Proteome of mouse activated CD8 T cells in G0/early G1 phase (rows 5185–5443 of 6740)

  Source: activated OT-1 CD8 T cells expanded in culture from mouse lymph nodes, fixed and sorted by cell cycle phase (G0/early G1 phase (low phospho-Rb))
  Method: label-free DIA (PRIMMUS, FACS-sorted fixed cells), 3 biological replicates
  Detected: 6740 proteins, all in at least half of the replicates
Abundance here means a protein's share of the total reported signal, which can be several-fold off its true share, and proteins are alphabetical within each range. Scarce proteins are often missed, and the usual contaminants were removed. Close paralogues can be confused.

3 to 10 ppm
Abhd17b; Abhd6; Abi2; Agpat5; Akap8l; Akirin2; Akr1b7; Akt1s1; Alas1; Aldh1b1; Amacr; Amph.
Ankh; Antxr2; Ap3s2; Arfgef3; Atf7; Atg2a; Atg9a; Atp2c2; Atp8b2; Aurka; B4galt6; Bag4.
Bend3; Bin3; Bloc1s5; Bltp3b; Borcs6; Borcs7; Bphl; Brsk2; Brwd1; Camk1d; Casp2; Ccdc88c.
Ccnd2; Cd1d1; Cdc37l1; Cdca2; Cdca7; Cdyl2; Cenpk; Cenpq; Cep170b; Cep85; Cers6; Ckap2.
Clasrp; Clec16a; Cln5; Clspn; Cnnm4; Cnot6; Cnpy3; Cntrob; Coq4; Cry1; Csrp2; Dctpp1.
Decr2; Diaph3; Dmd; Dna2; Dnajb4; Donson; Dph1; Dusp12; Dusp3; Ece1; Elf2; Epc2.
Exoc6; Exoc6b; Fadd; Fahd2a; Fam193a; Fam234b; Fam78a; Fanca; Fbrs; Flcn; Fn3krp; Foxj3.
Foxo1; Fpgs; Gem; Gnpat; Gnpda2; Gnpnat1; Golt1b; Gosr1; Gpat4; Gpatch1; Hsf1; Hspbap1.
Icmt; Igsf8; Ints15; Ireb2; Jade3; Kdm1b; Kdsr; Kiaa0319l; Kif1c; Kif3b; Kirrel1; Klf16.
Kmt5a; Lbh; Lin52; Lin9; Lman2l; Lmo4; Lrrc8d; Luzp1; Lztfl1; Map3k20; Map3k8; Marchf6.
Marcksl1; Mea1; Med26; Mettl9; Mfn2; Mief1; Mink1; Minpp1; Mmab; Mrpl42; Mrtfb; Mtnd1.
Mtr; Mtss1; Mug1; Mus81; Nab1; Ncf4; Nde1; Ndufaf5; Nf2; Nherf2; Nprl3; Nsrp1.
Osbpl10; Otud5; Pank4; Paxip1; Pcgf6; Pcmtd2; Pde2a; Pex5; Pfkfb2; Pgghg; Phospho2; Piezo1.
Pigm; Pikfyve; Plod2; Pmm1; Pms2; Pold4; Polr3d; Polr3h; Ppp1r13l; Pptc7; Prf1; Prkar2b.
Prmt9; Pten; Ptgr1; Uncharacterized protein C1orf50 homolog (Q5EBG8); Protein Njmu-R1 (Q9CYI0); Qrsl1; Qsox2; Rab32; Rbms2; Rbsn; Rcbtb1; Rcn3.
Rfx5; Rhbdf2; Rlim; Rnaseh1; Rnpc3; Rpp14; Rpusd4; Rrad; Rufy2; Sbno2; Sgpp1; Sh3tc2.
Shkbp1; Siva1; Sla; Slain1; Slc12a4; Slc12a9; Slc25a40; Slc27a4; Slc39a10; Slc4a2; Slc9a6; Smarca1.
Smg5; Sord; Spag1; Spats2; Srebf2; Ssh2; Ston2; Strada; Stx11; Suox; Sytl3; Taf1.
Taf1b; Tceanc2; Tfeb; Tle5; Tmem131; Tmem160; Tmem161a; Tmem168; Tmem201; Tmub1; Tor1aip2; Traf5.
Trdmt1; Trim24; Trim30a; Trub1; Tsc22d2; Ttyh3; Tyw3; Ubac1; Ube2f; Ubl3; Ubn2; Uck1.
Unk; Uros; Usp22; Usp28; Usp46; Vamp4; Washc3; Wrap73; Yeats2; Zbtb11; Zcchc7; Zdhhc6.
Zfp36l1; Zftraf1; Zfyve16; Znf318; Znf431; Znf608; Znf654.